**TG 18:0_18:1_22:0**

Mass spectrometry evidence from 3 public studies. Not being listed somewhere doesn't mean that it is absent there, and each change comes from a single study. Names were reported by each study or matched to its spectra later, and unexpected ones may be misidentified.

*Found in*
* blood plasma (Homo sapiens)  1 study
* blood plasma (Mus musculus)  1 study
* heart (Mus musculus)  1 study